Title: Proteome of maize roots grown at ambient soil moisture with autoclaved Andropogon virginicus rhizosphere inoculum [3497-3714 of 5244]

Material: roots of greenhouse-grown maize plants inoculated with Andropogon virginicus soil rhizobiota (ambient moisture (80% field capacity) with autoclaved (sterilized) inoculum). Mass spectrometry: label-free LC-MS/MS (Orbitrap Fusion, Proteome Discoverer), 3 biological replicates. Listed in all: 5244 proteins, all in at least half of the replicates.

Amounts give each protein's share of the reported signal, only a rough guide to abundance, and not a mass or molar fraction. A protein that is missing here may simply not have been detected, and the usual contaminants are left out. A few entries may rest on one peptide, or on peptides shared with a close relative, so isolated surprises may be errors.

gene_or_accession	accession	protein	amount (ppm)	detected_in
ZEAMMB73_Zm00001d044266	A0A1D6NK00	submitted name: ATP-dependent zinc metalloprotease FTSH 4 mitochondrial	12	3/3
ZEAMMB73_Zm00001d045379	A0A1D6NVM0	Coatomer subunit beta'	12	3/3
Lea14A	B6UH99	submitted name: Late embryogeneis abundant protein Lea14-A	12	3/3
ZEAMMB73_Zm00001d019432	B7ZZ74	submitted name: Zn-dependent exopeptidase superfamily protein	12	3/3
At2g24580_0	A0A3L6FA46	submitted name: Putative sarcosine oxidase	12	3/3
LOC100272835	B4FR21	submitted name: ATP-dependent RNA helicase dhh1	12	3/3
LOC103626198	A0A1D6GQ39	Peroxidase	11	3/3
RNP1_5	A0A3L6EVF4	submitted name: Heterogeneous nuclear ribonucleoprotein 1	11	3/3
B6TFA0	B6TFA0	submitted name: D-amino acid oxidase	11	3/3
PSMD9	A0A3L6DXM6	submitted name: 26S proteasome non-ATPase regulatory subunit 9	11	3/3
ZEAMMB73_Zm00001d028232	A0A1D6JTD7	submitted name: Superoxide dismutase	11	3/3
LOC541946	K7TIN2	Glycine cleavage system P protein	11	3/3
Zm00014a_017294	A0A3L6GAH2	Fiber protein Fb34	11	3/3
LOC100857097	C0P7Q7	submitted name: Acetylglucosaminyltransferase	11	3/3
B6T8Y0	B6T8Y0	submitted name: Ferredoxin	11	3/3
LOC100281554	C0HF97	ATP-dependent DNA helicase 2 subunit KU80	11	3/3
LOC107546759	A0A1D6H658	Peroxidase	11	3/3
LOC100192760	A0A1D6N2E5	submitted name: Retrovirus-related Pol polyprotein LINE-1	11	3/3
LOC113839551	C0PHW4	submitted name: FAD-binding Berberine family protein	11	3/3
ZEAMMB73_Zm00001d053001	K7V3W5	submitted name: Eukaryotic aspartyl protease family protein	11	3/3
LOC100279864	B8A0D5	submitted name: Myosin-binding protein 1	11	3/3
ZEAMMB73_Zm00001d041355	A0A1D6MVL9	Acetohydroxy-acid reductoisomerase	11	3/3
Zm00014a_034977	A0A3L6DVD6	submitted name: Serine/threonine-protein phosphatase 6 regulatory subunit 3	11	3/3
Zm00014a_021208	A0A317Y3W7	submitted name: Nucleobase-ascorbate transporter 3	11	3/3
ZEAMMB73_Zm00001d036961	A0A1D6LSP8	submitted name: Putative ATPase, V1 complex, subunit B protein isoform 1	11	3/3
ZEAMMB73_Zm00001d024583	A0A1D6J0A7	DNA-directed RNA polymerase subunit	11	3/3
GAPA	P09315	Glyceraldehyde-3-phosphate dehydrogenase A, chloroplastic	11	3/3
GSTU6_10	A0A3L6DDK3	submitted name: Putative glutathione S-transferase GSTU6	11	3/3
LOC100282228	C0P5M7	NAD-dependent epimerase/dehydratase domain-containing protein	11	3/3
ZEAMMB73_Zm00001d028481	A0A1D6JWP9	submitted name: Topless-related2	11	3/3
LOC100285794	C0HEI5	submitted name: Tetratricopeptide repeat (TPR)-like superfamily protein	11	3/3
FLXL1_2	A0A3L6E4I5	submitted name: Protein FLX-like 1	11	3/3
A0A317Y3F1	A0A317Y3F1	submitted name: Filament-like plant protein 4	11	3/3
B6U6S5	B6U6S5	Defective in cullin neddylation protein	11	3/3
Zm00014a_024807	A0A3L6FFU9	Profilin	11	3/3
TSJT1_1	A0A317YGN4	submitted name: Stem-specific protein TSJT1	11	3/3
LOC103630430	A0A1D6M5N9	Delta-1-pyrroline-5-carboxylate synthase	11	3/3
A0A3L6EU67	A0A3L6EU67	submitted name: Tubulin-folding cofactor E	11	3/3
ZEAMMB73_Zm00001d047283	A0A1D6P8A6	submitted name: Vacuolar protein sorting-associated protein 52 A	11	3/3
LOC103650791	A0A1D6N215	Potassium transporter	11	3/3
ZEAMMB73_Zm00001d052445	A0A1D6QH76	submitted name: ARM repeat superfamily protein	11	3/3
B6T423	B6T423	submitted name: Synaptic glycoprotein SC2	11	3/3
LOC100194322	A0A1D6NVH8	submitted name: Mitogen-activated protein kinase kinase 2	11	3/3
LOC103630457	A0A1D6JJP0	submitted name: GroES-like zinc-binding alcohol dehydrogenase family protein	11	3/3
UBC28_0	A0A3L6FBE4	submitted name: Ubiquitin-conjugating enzyme E2 28	11	3/3
ZEAMMB73_Zm00001d016835	A0A1D6HAN5	submitted name: Ligatin	11	3/3
LOC100273880	B4FXY3	submitted name: Syntaxin-61	11	3/3
B6TJL6	B6TJL6	submitted name: Amidohydrolase family protein	11	3/3
LOC100285948	A0A1D6LN02	submitted name: Mitochondrion protein	11	3/3
LECRK42_2	A0A3L6GDC8	submitted name: L-type lectin-domain containing receptor kinase IV.2	11	3/3
B4FJJ8	B4FJJ8	Lactamase_B domain-containing protein	11	3/3
PGIP_0	A0A317YAN0	submitted name: Polygalacturonase inhibitor	11	3/3
trappc2l_0	A0A3L6E0E8	submitted name: Trafficking protein particle complex subunit 2-like protein	11	3/3
ZEAMMB73_Zm00001d003525	A0A1D6E9N3	submitted name: NAD(P)-linked oxidoreductase superfamily protein	11	3/3
LOC100272812	B4FQV7	submitted name: Autophagy-related protein 18a	11	3/3
ZEAMMB73_Zm00001d005170	B4FNG1	Uncharacterized protein	11	3/3
ZEAMMB73_Zm00001d012735	A0A1D6GBI5	submitted name: Heat-and acid-stable phosphoprotein	11	3/3
ZEAMMB73_Zm00001d034074	B5AMJ9	Alpha-1,4 glucan phosphorylase	11	3/3
LOC100281069	A0A1D6KCW2	submitted name: Glyoxylate reductase	11	3/3
A0A3L6D7G1	A0A3L6D7G1	submitted name: Glutathione S-transferase	11	3/3
A0A3L6F375	A0A3L6F375	submitted name: Uncharacterized protein	11	3/3
ZEAMMB73_Zm00001d044606	B4FH10	submitted name: Bifunctional monothiol glutaredoxin-S16 chloroplastic	11	3/3
ZEAMMB73_Zm00001d038375	A0A1D6M5V8	Cysteinyl-tRNA synthetase	11	3/3
LOC100193488	B4FF68	submitted name: THO complex subunit 4	11	3/3
LOC100191986	B4FAW6	submitted name: Serine/threonine-protein kinase SRK2E	11	3/3
ZEAMMB73_Zm00001d006621	A0A1D6EZ58	submitted name: Calcium-dependent protein kinase 7	11	3/3
ZEAMMB73_Zm00001d023564	A0A1D6IU51	submitted name: Polynucleotide adenylyltransferase family protein	11	3/3
ZEAMMB73_Zm00001d034956	A0A1D6LD01	submitted name: ARM repeat superfamily protein	11	3/3
LOC100285151	B6U1B5	submitted name: Citrate transporter family protein	11	3/3
A0A3L6EDB5	A0A3L6EDB5	submitted name: ATP-dependent zinc metalloprotease FTSH 1, chloroplastic	11	3/3
LOC100276154	B4FNF4	Endoplasmic reticulum transmembrane protein	11	3/3
ZEAMMB73_Zm00001d014951	A0A1D6GY38	submitted name: TMPIT-like protein	11	3/3
LOC100381734	C0HIH5	submitted name: Putative sphingolipid transporter spinster homolog 2	11	3/3
LOC103637796	A0A1D6NRA8	Dynamin GTPase	11	3/3
ASR3_6	A0A3L6FSB6	submitted name: Trihelix transcription factor ASR3	11	3/3
A0A3L6FET7	A0A3L6FET7	Protein farnesyltransferase subunit beta	11	3/3
Zm00014a_031109	A0A3L6EW87	Uncharacterized protein	11	3/3
ZEAMMB73_Zm00001d002699	A0A1D6E3K4	submitted name: Subtilisin-like protease SBT1.9	11	3/3
At5g17010	A0A3L6EQ76	submitted name: D-xylose-proton symporter-like 2	11	3/3
ALDR_0	A0A3L6EDT3	submitted name: Aldose reductase	11	3/3
LOC100191622	B4F9H8	submitted name: ADP-ribosylation factor-like A1C	11	3/3
ZEAMMB73_Zm00001d038728	A0A1D6MA23	Alpha,alpha-trehalose-phosphate synthase (UDP-forming)	11	3/3
ZEAMMB73_Zm00001d033776	A0A1D6L262	submitted name: Vacuolar sorting protein 39	11	3/3
Orphan150	K7TT82	submitted name: Orphans transcription factor	11	3/3
LOC103625788	A0A1D6GF31	Protein phosphatase	11	3/3
LOC103646611	A0A1D6ED43	submitted name: Xanthoxin dehydrogenase	11	3/3
B6TRV0	B6TRV0	submitted name: Membrane steroid-binding protein 1	11	3/3
ZEAMMB73_Zm00001d043962	A0A1D6NGH2	submitted name: GBF-interacting protein 1	11	3/3
ZEAMMB73_Zm00001d008573	K7UU06	submitted name: Calmodulin protein 2, touch-induced	11	3/3
ZEAMMB73_Zm00001d038792	A0A1D6MAK9	Phosphotransferase	11	3/3
LOC100281257	B4G0V2	TNase-like domain-containing protein	11	3/3
ZEAMMB73_Zm00001d042066	A0A1D6N0Z8	Lactase	11	3/3
ZEAMMB73_Zm00001d021390	A0A1D6IAL7	Protein-serine/threonine phosphatase	10	3/3
UCR11	A0A3L6E3P0	submitted name: Ubiquinol-cytochrome c reductase complex protein	10	3/3
ZEAMMB73_Zm00001d003495	A0A1D6E9H5	Uncharacterized protein	10	3/3
LOC100194150	K7VC94	Exocyst complex component	10	3/3
At3g02090_1	A0A3L6E2P5	submitted name: Putative mitochondrial-processing peptidase subunit beta, mitochondrial	10	3/3
B6SUR4	B6SUR4	submitted name: Thioredoxin H-type 5	10	3/3
C0PAW4	C0PAW4	GOLD domain-containing protein	10	3/3
C0PBV8	C0PBV8	Uncharacterized protein	10	2/3
A0A3L6EQ88	A0A3L6EQ88	submitted name: Protein G1-like5	10	3/3
LOC100276303	B4FJ69	Uncharacterized protein	10	3/3
LOC542401	C4JAE7	Glutamine synthetase	10	3/3
alt	O82443	submitted name: Alanine aminotransferase	10	3/3
ZEAMMB73_Zm00001d053889	A0A1D6QT78	Terpene cyclase/mutase family member	10	3/3
A0A317Y8K2	A0A317Y8K2	Serine/threonine protein phosphatase 2A regulatory subunit	10	3/3
ZEAMMB73_Zm00001d050466	A0A1D6Q1S5	submitted name: Wall-associated receptor kinase 3	10	3/3
ZEAMMB73_Zm00001d016463	A0A1D6H7Z0	submitted name: 7-dehydrocholesterol reductase	10	3/3
Zm00014a_008521	A0A3L6EDD6	Translation machinery associated TMA7	10	3/3
ZEAMMB73_Zm00001d016478	A0A1D6H817	submitted name: Thioredoxin superfamily protein	10	3/3
LIGB_0	A0A3L6FD09	submitted name: Extradiol ring-cleavage dioxygenase	10	3/3
LOC100501088	C0PBS1	submitted name: Lipase-like	10	3/3
Q9ZTS8	Q9ZTS8	Peroxidase	10	3/3
LOC103630517	A0A1D6M6X3	submitted name: Putative leucine-rich repeat receptor-like protein kinase family protein	10	3/3
At2g24330_2	A0A3L6FZN2	zinc_ribbon_10 domain-containing protein	10	3/3
B6T891	B6T891	submitted name: Aquaporin SIP1.1	10	3/3
HMGIY2_2	A0A3L6EWE8	submitted name: HMG-Y-related protein A	10	3/3
B6U4Q7	B6U4Q7	submitted name: Sterol 3-beta-glucosyltransferase	10	3/3
NBP35_1	A0A3L6EQW4	Cytosolic Fe-S cluster assembly factor NBP35	10	3/3
ZEAMMB73_Zm00001d030698	B6SIR7	Uncharacterized protein	10	3/3
Ppp6r2	A0A3L6FK48	submitted name: Serine/threonine-protein phosphatase 6 regulatory subunit 2	10	3/3
ZEAMMB73_Zm00001d037381	O22632	submitted name: Nitrate-induced NOI protein	10	3/3
LOC103644161	A0A1D6L7E4	submitted name: 25.3 kDa vesicle transport protein	10	3/3
HSP22.3_1	A0A3L6EBL7	submitted name: Class VI heat shock protein	10	3/3
LOC100286002	B6UCY8	submitted name: Pre-mRNA-splicing factor prp45	10	3/3
Zm00014a_008654	A0A3L6DWD8	Pyruvate kinase	10	3/3
LOC100192575	A0A1D6FFR2	submitted name: 2-oxoglutarate (2OG) and Fe(II)-dependent oxygenase superfamily protein	10	3/3
LOC100304212	A0A1D6Q3W7	submitted name: Protein kinase superfamily protein	10	3/3
B6TVU3	B6TVU3	Ureidoglycolate hydrolase	10	3/3
CCR1_8	A0A317YAV2	submitted name: Cinnamoyl-CoA reductase 1	10	3/3
ZEAMMB73_Zm00001d047253	A0A1D6P848	Sucrose synthase	10	3/3
set105	Q8LPU2	submitted name: SET domain protein 105	10	3/3
B6TBG3	B6TBG3	submitted name: Dihydrodipicolinate reductase	10	3/3
B6ST03	B6ST03	Ig-like domain-containing protein	10	3/3
B4FRV7	B4FRV7	submitted name: Mitotic checkpoint protein BUB3	10	3/3
ZEAMMB73_Zm00001d048050	K7VP14	Glutamine synthetase	10	3/3
PEX7	A0A3L6EK67	submitted name: Peroxisome biogenesis protein 7	10	3/3
C0PHC1	C0PHC1	Chloride channel protein	10	3/3
ZEAMMB73_Zm00001d037045	A0A1D6LTI2	Riboflavin kinase	10	3/3
IN2-1	A0A317YA66	submitted name: Protein IN2-1	10	3/3
ZEAMMB73_Zm00001d004154	A0A1D6EE88	submitted name: Cleavage and polyadenylation specificity factor subunit 1	10	3/3
B6UBA1	B6UBA1	Peroxidase	10	3/3
PUX3_1	A0A3L6FY70	submitted name: Plant UBX domain-containing protein 3	10	3/3
LOC100276587	B6TET3	Uncharacterized protein	10	3/3
AO1	O23887	Indole-3-acetaldehyde oxidase	10	3/3
ZEAMMB73_Zm00001d044979	A0A1D6NSJ9	submitted name: Putative DUF1296 domain containing family protein	10	3/3
A0A3L6DI95	A0A3L6DI95	Amidophosphoribosyltransferase	9.9	3/3
MDAR5	A0A3L6GCH7	submitted name: Monodehydroascorbate reductase 5, mitochondrial	9.9	3/3
B8A207	B8A207	AT-hook motif nuclear-localized protein	9.9	3/3
B4FXN2	B4FXN2	Small multi-drug export protein	9.9	3/3
ORP3C_2	A0A3L6DD44	submitted name: Oxysterol-binding protein-related protein 3C	9.9	3/3
ZEAMMB73_Zm00001d013442	A0A1D6GJH3	submitted name: Phosphatidylinositol 4-kinase alpha 1	9.9	3/3
LOC100273939	K7V0N6	submitted name: Protein LIGHT-DEPENDENT SHORT HYPOCOTYLS 5	9.9	3/3
LOC100383137	K7UUB3	Plasma membrane ATPase	9.9	3/3
Ndufaf6_1	A0A3L6EAV3	submitted name: NADH dehydrogenase (Ubiquinone) complex I, assembly factor 6	9.9	3/3
LOC541643	C0PHG6	submitted name: Dicarboxylic acid transporter1	9.8	3/3
BX7_1	A0A3L6FAB0	submitted name: TRIBOA-glucoside O-methyltransferase BX7	9.8	3/3
LOC542530	B4FUA1	Chlorophyll a-b binding protein, chloroplastic	9.8	3/3
ZEAMMB73_Zm00001d021647	A0A1D6IDF8	submitted name: ABC transporter G family member 34	9.8	3/3
ZEAMMB73_Zm00001d051203	B4FUS5	ATP-dependent Clp protease proteolytic subunit	9.8	3/3
ZEAMMB73_Zm00001d006906	A0A1D6F1Y6	submitted name: Serine/arginine-rich splicing factor SC35	9.8	3/3
B4FRW3	B4FRW3	Glabrous enhancer-binding protein-like DBD domain-containing protein	9.7	3/3
At3g11180_3	A0A317YH11	submitted name: Putative 2-oxoglutarate-dependent dioxygenase	9.7	3/3
LOC100280873	B6SNM4	submitted name: Protein transport protein Sec61 beta subunit	9.7	3/3
LOC100193073	A0A1D6LBR8	submitted name: Pirin-like protein 2	9.7	3/3
ZEAMMB73_Zm00001d011418	A0A1D6FZX3	submitted name: Cytochrome P450 family 72 subfamily A polypeptide 8	9.7	3/3
GSTU6_15	A0A317Y1Z9	submitted name: Putative glutathione S-transferase GSTU6	9.7	3/3
LOC100280949	B6SQ48	submitted name: Peripheral-type benzodiazepine receptor	9.7	3/3
HEMC_0	A0A3L6F622	Hydroxymethylbilane synthase	9.7	3/3
ZEAMMB73_Zm00001d024802	B6SP73	Uncharacterized protein	9.7	3/3
A0A3L6EM52	A0A3L6EM52	submitted name: Aquaporin PIP2-4	9.7	3/3
LOC100285560	C0P8F5	submitted name: Cyclic phosphodiesterase	9.7	3/3
ZEAMMB73_Zm00001d013692	A0A1D6GLI2	submitted name: Translation initiation factor eIF-2B delta subunit	9.7	3/3
ZEAMMB73_Zm00001d025750	A0A1D6J993	RBR-type E3 ubiquitin transferase	9.7	3/3
C4J4S1	C4J4S1	Beta-fructofuranosidase, insoluble isoenzyme 4	9.7	3/3
TUBB7_2	A0A3L6EHQ9	Tubulin beta chain	9.6	3/3
ZEAMMB73_Zm00001d035770	B6TMS6	submitted name: 4F5 protein family protein	9.6	3/3
HMGB14_0	A0A3L6FNV2	submitted name: High mobility group B protein 14	9.6	3/3
LOC103635265	K7VSH0	submitted name: Methylesterase 3	9.6	3/3
A0A3L6ET66	A0A3L6ET66	Methyltransferase	9.6	3/3
LOC100282586	A0A1D6MB54	submitted name: Calmodulin binding protein isoform 1	9.6	3/3
ZEAMMB73_Zm00001d042973	A0A1D6N7T4	submitted name: IQ-domain 3	9.6	3/3
LOC100273621	A0A1D6K5F0	submitted name: Inter-alpha-trypsin inhibitor heavy chain-related	9.6	3/3
PDIL1-5	Q5EUD0	submitted name: Protein disulfide isomerase	9.5	3/3
Zm00014a_015061	A0A3L6G8S2	Sucrose-phosphate phosphatase	9.5	3/3
LOC100274506	A0A1D6H8U5	3-oxoacyl-[acyl-carrier-protein] reductase	9.5	3/3
B6TMT9	B6TMT9	Reticulon-like protein	9.5	3/3
DAR1_1	A0A317YAU0	submitted name: Protein DA1-related 1	9.5	3/3
MRPL17	A0A3L6D9M4	submitted name: 54S ribosomal protein L17, mitochondrial	9.5	3/3
B6T9Q6	B6T9Q6	submitted name: Protein kinase APK1B	9.5	3/3
LOC100192105	B4FBC8	Peroxidase	9.5	3/3
LOC100279583	B7ZYX0	Pentatricopeptide repeat-containing protein	9.5	3/3
LOC100383316	A0A1D6MEK1	submitted name: Argonaute104	9.5	3/3
A0A3L6G081	A0A3L6G081	submitted name: Flavonoid O-methyltransferase-like protein	9.5	3/3
A0A3L6F6H0	A0A3L6F6H0	submitted name: Very-long-chain 3-oxoacyl-CoA reductase 1	9.5	3/3
LOC100285355	B6U432	PRA1 family protein	9.5	3/3
LOC100194361	B4FPJ2	U6 snRNA-associated Sm-like protein LSm3	9.5	3/3
HSP70-17_0	A0A3L6EJ76	submitted name: Heat shock protein 17	9.5	3/3
Zm00014a_033870	A0A3L6DHD6	Adenylosuccinate lyase	9.4	3/3
At1g56130_7	A0A3L6FVE6	submitted name: Putative LRR receptor-like serine/threonine-protein kinase	9.4	3/3
LOC100278417	B6T9S0	submitted name: Thioredoxin X	9.4	3/3
Zm00014a_002032	A0A3L6GBU0	RAB6-interacting golgin	9.4	3/3
LOC100286229	B4FU36	submitted name: PBF-2 like transcription factor	9.4	3/3
B6U0V2	B6U0V2	Glucan endo-1,3-beta-D-glucosidase	9.4	3/3
LOC103625929	B6T543	Histone H2A	9.4	3/3
LOC100382164	A0A1D6IKI4	submitted name: VH1-interacting kinase	9.4	3/3
ZEAMMB73_Zm00001d026214	C0P447	Secretory carrier-associated membrane protein	9.4	3/3
B6STJ4	B6STJ4	Uncharacterized protein	9.3	3/3
Xpnpep3	A0A317YAK2	submitted name: Putative Xaa-Pro aminopeptidase 3	9.3	3/3
B6SS02	B6SS02	submitted name: Plastidic phosphate translocator-like protein1	9.3	3/3
Samm50_0	A0A3L6GD58	submitted name: Sorting and assembly machinery component 50	9.3	3/3
LOC103636018	A0A1D6FXQ9	submitted name: Myosin family protein with Dil domain	9.3	3/3
LOC100282127	K7UY34	submitted name: Tetraspanin-3	9.3	3/3
ZEAMMB73_Zm00001d021516	A0A1D6IBR1	submitted name: Calmodulin-binding transcription activator 5	9.3	3/3
GAUT11_5	A0A3L6DE83	Hexosyltransferase	9.3	3/3
B6TZ42	B6TZ42	submitted name: Alpha-taxilin	9.3	3/3
ZEAMMB73_Zm00001d015526	B4FMZ5	Proteasome subunit beta	9.2	3/3
B4FJT1	B4FJT1	CID domain-containing protein	9.2	3/3